**Pseudomonas putida sucC – Succinate--CoA ligase [ADP-forming] subunit beta**

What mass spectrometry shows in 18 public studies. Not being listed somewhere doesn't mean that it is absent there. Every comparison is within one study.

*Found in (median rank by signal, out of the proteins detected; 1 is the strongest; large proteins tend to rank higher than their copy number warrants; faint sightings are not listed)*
- cultured cells — rank 11 of 2000 (17 studies, middle half 9 to 21)

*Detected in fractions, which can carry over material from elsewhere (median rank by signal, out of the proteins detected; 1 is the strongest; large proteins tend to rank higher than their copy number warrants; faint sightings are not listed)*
- cultured cells, membranes — rank 27 of 2400 (1 study)

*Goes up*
- membrane-enriched fraction of cultured Pseudomonas putida BIRD-1 ΔaepXVW mutant cells; 2-aminoethylphosphonate as sole phosphorus source vs low phosphate: 2.4-fold (n=3)
- engineered Pseudomonas putida KT2440 strain grown in M9 minimal medium; p-coumarate added to D-alanine and L-malate vs D-alanine and L-malate alone: 1.9-fold (n=3)
- Pseudomonas putida KT2440 strain HGL0640 cultured in M9 glucose medium; isoprenol vs no isoprenol: 1.6-fold (n=3)
- genome-reduced Pseudomonas putida KT2440 SEM1.4 cells grown on acetate minimal medium; acetate-evolved clone vs parental strain, both grown in 100 mM acetate: 3-fold (n=4)

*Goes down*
- Pseudomonas putida KT2440 wild-type strain cultures; glucose with acetate vs glucose alone: 2.1-fold (n=3)
- Pseudomonas putida KT2440 isoprenol-producing CRISPRi strains; CRISPRi of PP_0812, PP_1769 vs control strain: 1.8-fold (n=3)
- Pseudomonas putida KT2440 isoprenol-producing CRISPRi strains; CRISPRi of PP_0812, PP_4189 vs control strain: 2.6-fold (n=3)
- Pseudomonas putida KT2440 isoprenol-producing CRISPRi strains; CRISPRi of PP_0813, PP_0814 vs control strain: 2-fold (n=3)
- Pseudomonas putida KT2440 isoprenol-producing CRISPRi strains; CRISPRi of PP_0813, PP_0815, PP_1317 vs control strain: 2.1-fold (n=3)
- Pseudomonas putida KT2440 cultures carrying CRISPRi gRNA arrays; CRISPRi PP_0368/PP_0812/PP_1769 array vs control strain: 3-fold (n=3)
- Pseudomonas putida KT2440 CRISPRi strains engineered for isoprenol production; CRISPRi PP_0368+PP_0437 vs control strain: 2-fold (n=3)
- Pseudomonas putida KT2440 CRISPRi strains engineered for isoprenol production; CRISPRi PP_0368+PP_0528+PP_0812 vs control strain: 3.7-fold (n=3)
- Pseudomonas putida KT2440 CRISPRi strains engineered for isoprenol production; CRISPRi PP_0368+PP_0751+PP_0812+PP_0815 vs control strain: 3.5-fold (n=3)
- Pseudomonas putida KT2440 CRISPRi strains engineered for isoprenol production; CRISPRi PP_0368+PP_0751+PP_0812 vs control strain: 4.4-fold (n=3); this study has 19 more such comparisons
- Pseudomonas putida KT2440 engineered strains for isoprenol production; CRISPRi array targeting PP_0368, PP_0528, PP_0751, PP_0815 vs control strain: 2.1-fold (n=3)
- rhamnolipid-producing Pseudomonas putida JAG1 (KT2440 derivative) cells grown in M9 mineral medium; acetate vs glucose as sole carbon source: 1.7-fold (n=5)